== SRFBP1, Serum response factor-binding protein 1, Homo sapiens [Q8NEF9] (entries 1 to 246 of 492) ==

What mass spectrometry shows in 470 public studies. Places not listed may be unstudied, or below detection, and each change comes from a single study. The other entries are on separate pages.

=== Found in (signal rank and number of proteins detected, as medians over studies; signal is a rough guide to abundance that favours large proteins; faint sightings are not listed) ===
- K029A cells | no. 560 of 6600 (1 study)
- ovarian clear cell carcinoma cells | no. 1000 of 6100 (1 study)
- Flp-In T-REx 293 cells | no. 1400 of 8300 (1 study)
- SK-MEL-2 cells | no. 1300 of 6600 (1 study)
- iPSC-derived midbrain progenitor cells | no. 1300 of 6700 (1 study)
- MEL202 R625G-DEG cells | no. 1400 of 7900 (1 study)
- SNU-423 cells | no. 1400 of 6600 (1 study)
- MD55A3 cells | no. 1500 of 7700 (1 study)
- RKO cells | no. 1300 of 5600 (8 studies, middle half 970 to 1700)
- SW1463 cells | no. 1700 of 8600 (1 study)
- Huh7 cells (Homo sapiens with MERS coronavirus) | no. 1600 of 6900 (1 study)
- heart left ventricle | no. 1600 of 5500 (1 study)
- Hep3B2.1-7 cells | no. 1800 of 6600 (1 study)
- KM12 cells | no. 1600 of 5500 (2 studies, 1100 to 2100)
- LPS141 cells | no. 1800 of 6600 (1 study)
- 1321N1 cells | no. 2300 of 11000 (1 study)
- renal proximal tubular epithelial cells (Homo sapiens with BK polyomavirus) | no. 1900 of 7500 (1 study)
- A549 cells (Homo sapiens with Simian adenovirus Y25 with Severe acute respiratory syndrome coronavirus 2) | no. 1800 of 6400 (1 study)
- SF188 cells | no. 1200 of 2800 (1 study)
- Huh7 cells (Homo sapiens with Severe acute respiratory syndrome coronavirus 2) | no. 2000 of 7600 (1 study)
- BT-20 cells | no. 2100 of 8100 (1 study)
- embryoid bodies | no. 2000 of 7200 (1 study)
- renal proximal tubular epithelial cells | no. 2000 of 7500 (1 study)
- KCNR cells | no. 2200 of 8700 (1 study)
- lymphoma cell lines | no. 2300 of 9100 (1 study)
- T2 cells | no. 1700 of 4700 (1 study)
- HFFF-TERT fibroblasts (Homo sapiens with human cytomegalovirus) | no. 2100 of 7300 (1 study)
- OV231 cells | no. 2100 of 7200 (1 study)
- 293T cells | no. 2100 of 7600 (1 study)
- mammary xenograft tumor (Homo sapiens with Mus musculus) | no. 2200 of 8100 (1 study)
- 293T cells (Homo sapiens with Severe acute respiratory syndrome coronavirus 2) | no. 2200 of 7600 (1 study)
- SK-MEL-28 cells | no. 2100 of 7000 (2 studies, 2000 to 2200)
- OKF6/TERT1 cells | no. 1700 of 4100 (1 study)
- GP2d cells | no. 2100 of 6700 (1 study)
- kidney tubular epithelial cells | no. 2500 of 9200 (1 study)
- ARPE-19 cells | no. 2400 of 8300 (1 study)
- PANC-1 and stellate cell co-culture | no. 1200 of 2200 (1 study)
- HFFF-TERT fibroblasts (Homo sapiens with Human betaherpesvirus 5) | no. 2200 of 7000 (2 studies, 1900 to 2600)
- MCF7 and T47D cells | no. 2300 of 7400 (1 study)
- Huh7 cells (Homo sapiens with SARS coronavirus) | no. 2200 of 6500 (1 study)
- HaCaT cells (Homo sapiens with Human alphaherpesvirus 1) | no. 2100 of 5800 (1 study)
- urothelial cells | no. 2300 of 7500 (1 study)
- urothelial cells (Homo sapiens with BK polyomavirus) | no. 2400 of 7500 (1 study)
- SEM cells | no. 2500 of 8100 (1 study)
- endothelial colony forming cells | no. 2600 of 8300 (1 study)
- AMO-1 cells | no. 1500 of 2600 (1 study)
- PEO1 cells | no. 2300 of 6300 (1 study)
- 1BR3-hTERT cells | no. 2500 of 7400 (1 study)
- foreskin fibroblasts | no. 2500 of 7200 (1 study)
- SNU-C5 cells (Homo sapiens with Escherichia coli) | no. 2800 of 9100 (1 study)
- KYSE-270 cells | no. 2700 of 8300 (1 study)
- fibroblasts (Homo sapiens with Human betaherpesvirus 5) | no. 2500 of 6900 (1 study)
- MAST109 cells | no. 2800 of 8700 (1 study)
- OCI-Ly1 cells | no. 2700 of 7900 (1 study)
- N/TERT-1 keratinocytes | no. 2500 of 6900 (1 study)
- pericytes (Homo sapiens with Severe acute respiratory syndrome coronavirus 2) | no. 2500 of 6500 (1 study)
- VL-17A cells | no. 2400 of 6100 (1 study)
- SNU-C5 cells | no. 2700 of 8000 (1 study)
- pericytes (Homo sapiens with Human immunodeficiency virus 1 with Severe acute respiratory syndrome coronavirus 2) | no. 2500 of 6500 (1 study)
- embryonic stem cells | no. 2700 of 7200 (5 studies, 1400 to 4300)
- PSN1 cells | no. 3000 of 8900 (1 study)
- Hs 578T cells | no. 2400 of 5600 (2 studies, 1900 to 2800)
- TIG-3 cells | no. 2600 of 6700 (1 study)
- CD4+ T cells | no. 2800 of 7700 (1 study)
- Ishikawa cells | no. 2600 of 6800 (1 study)
- fibroblasts (Homo sapiens with human cytomegalovirus) | no. 2600 of 6600 (1 study)
- HL-60 cells | no. 2200 of 4600 (2 studies, 1800 to 2600)
- A549-ACE2 cells (Homo sapiens with Severe acute respiratory syndrome coronavirus 2) | no. 2400 of 5700 (2 studies, 1600 to 3300)
- Calu-3 cells (Homo sapiens with Severe acute respiratory syndrome coronavirus 2) | no. 2800 of 7400 (3 studies, 2300 to 4200)
- U1 cells (Homo sapiens with Human immunodeficiency virus 1) | no. 2600 of 6400 (1 study)
- proximal tubular epithelial cells | no. 2600 of 6400 (1 study)
- hESC-derived organoids | no. 2800 of 7200 (1 study)
- HEK293T cells | no. 2800 of 7100 (20 studies, middle half 2100 to 3600)
- fibroblasts (Homo sapiens with Murine respirovirus) | no. 2800 of 7300 (1 study)
- A375 cells | no. 2700 of 6800 (7 studies, 2400 to 4800)
- mesangial cells | no. 2800 of 6800 (1 study)
- LS180 cells | no. 3500 of 11000 (1 study)
- pericytes | no. 2700 of 6500 (1 study)
- prostate tumor orthograft (Homo sapiens with Mus musculus) | no. 1700 of 2700 (1 study)
- giant cell tumor of bone cells | no. 2800 of 7000 (1 study)
- BE(2)-C cells | no. 2900 of 7400 (1 study)
- MIA PaCa-2 cells | no. 2600 of 6100 (7 studies, 1000 to 3800)
- BeWo b30 cells | no. 2200 of 4000 (1 study)
- A549 cells (Homo sapiens with Influenza A virus) | no. 2900 of 7100 (4 studies, 1800 to 4500)
- NCI-H1568 cells | no. 2900 of 7200 (1 study)
- aortic smooth muscle cells | no. 2500 of 5300 (1 study)
- CD4+ CAR-T cells | no. 2400 of 5100 (1 study)
- LS1034 cells | no. 3000 of 7900 (1 study)
- osteosarcoma cells | no. 2900 of 7100 (1 study)
- HT-1080 cells | no. 3100 of 8200 (3 studies, 2500 to 3700)
- U-87 MG cells | no. 3100 of 7900 (2 studies, 2600 to 3500)
- SU.86.86 cells | no. 3100 of 7900 (1 study)
- SK-MEL-147 cells | no. 3100 of 8000 (1 study)
- low-grade serous ovarian carcinoma cell lines | no. 2600 of 5500 (1 study)
- Panc-1 cells | no. 2700 of 6200 (6 studies, 1300 to 3700)
- Caco-2 cells | no. 3000 of 7400 (1 study)
- BT-549 cells | no. 2700 of 6100 (2 studies, 2400 to 3100)
- fibroblasts | no. 3000 of 7300 (3 studies, 2800 to 3300)
- 22Rv1 cells | no. 3000 of 7300 (1 study)
- trophectoderm-like cells | no. 3200 of 8600 (1 study)
- cervical squamous cell carcinoma cells | no. 2800 of 6300 (1 study)
- A549 cells | no. 3000 of 7100 (18 studies, middle half 2100 to 4100)
- Panc 10.05 cells | no. 2600 of 5500 (1 study)
- MOLT-4 cells | no. 2800 of 6100 (1 study)
- iPSC-derived neurons | no. 2800 of 6300 (2 studies, 1800 to 3800)
- PLB-985 cells | no. 2800 of 5900 (1 study)
- THP-1 cells | no. 2800 of 6100 (7 studies, 1600 to 4200)
- RC-K8 cells | no. 3200 of 7800 (1 study)
- KBM-7 cells | no. 3200 of 7500 (1 study)
- RPMI-8226 cells | no. 2900 of 6200 (2 studies, 2000 to 3700)
- cancer-associated fibroblasts | no. 2900 of 6400 (1 study)
- HPAC cells | no. 2900 of 6100 (1 study)
- OMM2.5 cells | no. 2100 of 3400 (1 study)
- RCC4 cells | no. 2900 of 6300 (1 study)
- MDA-MB-231-LM2 cells | no. 2800 of 5600 (1 study)
- Calu-3 cells | no. 3200 of 7400 (2 studies, 2400 to 4100)
- induced pluripotent stem cells | no. 3300 of 7800 (11 studies, middle half 2600 to 3900)
- WM239A cells | no. 3200 of 7200 (1 study)
- colorectal cancer organoids | no. 3000 of 6200 (1 study)
- DAOY cells | no. 3100 of 7000 (1 study)
- HD-MB03 cells | no. 2500 of 4300 (2 studies, 2300 to 2600)
- SUM159PT cells | no. 2900 of 6000 (4 studies, 1200 to 3000)
- bone marrow mesenchymal stem cells | no. 3200 of 7100 (1 study)
- MFM223 and MDA-MB-231 cells | no. 3100 of 6900 (1 study)
- AC16 cells (Homo sapiens with Severe acute respiratory syndrome coronavirus 2) | no. 2500 of 4400 (1 study)
- Flp-In 293 cells | no. 3300 of 7700 (1 study)
- cultured breast cell line | no. 3200 of 6900 (1 study)
- U937 cells | no. 2900 of 5800 (5 studies, 2100 to 3600)
- Caco-2 cells (Homo sapiens with Severe acute respiratory syndrome coronavirus 2) | no. 2800 of 5200 (3 studies, 2800 to 3200)
- SeAx cells | no. 2200 of 3500 (1 study)
- 451Lu cells | no. 2400 of 4000 (1 study)
- U2OS cells | no. 3100 of 6700 (11 studies, middle half 2500 to 3200)
- NALM-6 cells | no. 3500 of 8100 (1 study)
- OVCAR-3 cells | no. 3600 of 8700 (2 studies, 2600 to 4600)
- dermal microvascular endothelial cells | no. 3100 of 6500 (1 study)
- gastric cancer cell lines | no. 3300 of 7500 (1 study)
- colorectal tumor | no. 3500 of 8000 (2 studies, 500 to 6400)
- GSC456 glioblastoma stem cells | no. 3200 of 7000 (1 study)
- mesenchymal stem cells | no. 3200 of 6900 (2 studies, 2800 to 3700)
- Mast97 cells | no. 3600 of 8700 (1 study)
- ES-2 cells | no. 2700 of 4800 (1 study)
- HFFF2 cells (Homo sapiens with Human betaherpesvirus 5) | no. 3200 of 6800 (1 study)
- JHOC-5 cells | no. 3200 of 6900 (2 studies, 3100 to 3400)
- SW1990 cells | no. 3300 of 7000 (1 study)
- MDA-MB-231 cells | no. 3000 of 5900 (13 studies, middle half 2100 to 3400)
- HAP1 cells | no. 3300 of 7100 (9 studies, middle half 2500 to 4200)
- Kasumi-1 cells | no. 2600 of 4500 (2 studies, 1800 to 3500)
- LNCaP AI cells | no. 3200 of 6700 (1 study)
- SK-N-SH cells (Homo sapiens with Severe acute respiratory syndrome coronavirus 2) | no. 2700 of 4600 (1 study)
- OMM2.3 cells | no. 2300 of 3300 (1 study)
- OCI-AML3 cells | no. 2800 of 5200 (2 studies, 2200 to 3400)
- BLM cells | no. 3500 of 7700 (1 study)
- cancer cell lines | no. 3300 of 6900 (2 studies, 2200 to 4400)
- T47D cells | no. 2800 of 5200 (2 studies, 2800 to 2900)
- HLE-B3 cells | no. 2700 of 4600 (1 study)
- SKOV3-IP1 cells | no. 3100 of 6300 (1 study)
- KM12C cells | no. 3300 of 6800 (1 study)
- SK-BR-3 cells | no. 3000 of 5700 (2 studies, 2700 to 3300)
- BT-474 cells | no. 3000 of 5600 (3 studies, 2600 to 5400)
- HepG2 cells | no. 3600 of 7800 (11 studies, middle half 3300 to 3800)
- HFFF-TERT fibroblasts (Homo sapiens with Vaccinia virus) | no. 3400 of 6900 (2 studies, 2800 to 3900)
- A431 cells | no. 3600 of 8000 (2 studies, 3400 to 3800)
- Huh7 cells | no. 3500 of 7600 (7 studies, 1800 to 4500)
- OVCAR-8 cells | no. 3300 of 6600 (1 study)
- H1299 cells | no. 3500 of 7300 (3 studies, 2400 to 5000)
- DLD-1 cells | no. 3600 of 7800 (4 studies, 3200 to 4300)
- MCF-7 cells | no. 3600 of 7600 (12 studies, middle half 2800 to 4100)
- HCT-15 cells | no. 3000 of 5400 (1 study)
- iPSC-derived cardiomyocytes | no. 4300 of 11000 (1 study)
- A549 cells (Homo sapiens with Influenza B virus) | no. 3000 of 5300 (1 study)
- HFFF-TERT fibroblasts | no. 3400 of 6900 (2 studies, 3000 to 3900)
- CD34+ hematopoietic stem/progenitor cells | no. 3400 of 7000 (1 study)
- glioma stem cells | no. 3800 of 8500 (2 studies, 3300 to 4300)
- HBEC3-KT cells | no. 2800 of 4600 (1 study)
- SW480 cells | no. 3600 of 7400 (6 studies, 2000 to 5600)
- NCI-H929 cells | no. 3800 of 8500 (1 study)
- HEL cells | no. 3100 of 5500 (1 study)
- SKM-1 cells | no. 3200 of 6000 (1 study)
- MCF10A cells | no. 3500 of 7200 (5 studies, 2600 to 4500)
- iPSC-derived astrocytes (Homo sapiens with JC polyomavirus) | no. 3600 of 7600 (1 study)
- glioblastoma cells | no. 3600 of 7200 (1 study)
- umbilical vein endothelial cells | no. 3400 of 6500 (1 study)
- AML cells | no. 3300 of 6300 (2 studies, 2600 to 4100)
- HCT116 cells | no. 3500 of 6900 (14 studies, middle half 3300 to 4000)
- THP-1 macrophages | no. 3100 of 5500 (4 studies, 2900 to 3200)
- SIG-M5 cells | no. 3300 of 5800 (1 study)
- AsPC-1 cells | no. 3500 of 6700 (1 study)
- H441 cells | no. 3700 of 7600 (3 studies, 1700 to 4200)
- ERα-CALUX cells | no. 3000 of 4700 (1 study)
- K562 cells | no. 3600 of 6900 (17 studies, middle half 2800 to 3900)
- hTERT RPE-1 cells | no. 3800 of 7800 (2 studies, 2700 to 5000)
- LS174T cells | no. 3400 of 6000 (1 study)
- OV81.2 cells | no. 3700 of 7200 (1 study)
- HMC3 cells | no. 3900 of 8100 (2 studies, 3100 to 4700)
- stem cell-derived cerebral organoids | no. 3200 of 5600 (1 study)
- THP-1 macrophages (Homo sapiens with Vaccinia virus) | no. 3700 of 7200 (1 study)
- PNT1A cells | no. 3200 of 5300 (1 study)
- HEK293 cells | no. 3700 of 7100 (28 studies, middle half 3000 to 4000)
- Jurkat cells | no. 3800 of 7500 (9 studies, middle half 3700 to 4300)
- melanoma cells | no. 3800 of 7400 (1 study)
- cholangiocytes | no. 3800 of 7500 (1 study)
- midbrain organoids | no. 3500 of 6300 (1 study)
- HMy2.C1R cells | no. 3900 of 7700 (1 study)
- T-REx-293 cells | no. 4200 of 8900 (1 study)
- luminal progenitor cells | no. 3400 of 5800 (1 study)
- VCaP cells | no. 3500 of 6300 (2 studies, 3000 to 4000)
- colon organoids | no. 3800 of 7500 (1 study)
- SH-SY5Y cells | no. 4100 of 8400 (9 studies, middle half 3500 to 4400)
- SK-MEL-239 cells | no. 3100 of 4700 (1 study)
- osteoblasts | no. 3800 of 7100 (1 study)
- A549 cells (Homo sapiens with Human adenovirus C serotype 5) | no. 3400 of 5600 (1 study)
- prostate cancer cells | no. 4100 of 8400 (2 studies, 2900 to 5400)
- D283 Med cells | no. 4400 of 9600 (1 study)
- MEG-01 cells | no. 3900 of 7300 (2 studies, 3300 to 4400)
- RD cells | no. 4000 of 7700 (2 studies, 3400 to 4600)
- T24 cells | no. 4000 of 7700 (2 studies, 3400 to 4600)
- MM.1S cells | no. 3800 of 6800 (5 studies, 2900 to 4200)
- neural progenitor cells | no. 4000 of 7500 (2 studies, 3800 to 4100)
- A549-ACE2 cells | no. 3400 of 5700 (3 studies, 1600 to 3900)
- MDA-MB-468 cells | no. 3800 of 6700 (3 studies, 2500 to 4300)
- OCI-AML5 cells | no. 3500 of 5900 (1 study)
- PL-21 cells | no. 3500 of 5700 (1 study)
- HEL92.1.7 cells | no. 3500 of 5800 (1 study)
- OECM-1 cells | no. 3800 of 6700 (1 study)
- SK-N-BE(2) cells (Homo sapiens with Human alphaherpesvirus 3) | no. 3500 of 5600 (1 study)
- A549-hACE2 cells (Homo sapiens with Severe acute respiratory syndrome coronavirus 2) | no. 3800 of 6700 (1 study)
- Ramos cells | no. 3800 of 6600 (1 study)
- pleura | no. 3500 of 5500 (1 study)
- NCI-H2030 cells | no. 3700 of 6200 (1 study)
- iPSC-derived neuronal cells | no. 4100 of 7600 (1 study)
- TEX cells | no. 3800 of 6800 (1 study)
- 143B cells | no. 3200 of 4500 (1 study)
- A549-hACE2 cells | no. 3900 of 6700 (1 study)
- NIH:OVCAR-3 cells | no. 3300 of 4900 (1 study)
- MelJuSo cells | no. 3900 of 6700 (1 study)
- aortic endothelial cells | no. 4400 of 8600 (1 study)
- LNCaP cells | no. 3800 of 6400 (4 studies, 2700 to 5500)
- HEK293 Flp-In cells | no. 4400 of 8400 (1 study)
- RS4;11 cells | no. 3700 of 5800 (1 study)
- H460 cells | no. 3900 of 6500 (1 study)
- SW620 cells | no. 3900 of 6800 (3 studies, 2200 to 4300)
- JeKo-1 cells | no. 3600 of 5500 (1 study)
- HT-29 cells | no. 4200 of 7500 (5 studies, 2100 to 5400)
- ME-1 cells | no. 3700 of 5800 (1 study)
- HCCLM3 cells | no. 3700 of 5800 (1 study)
- GAMG cells | no. 4000 of 7000 (2 studies, 3900 to 4200)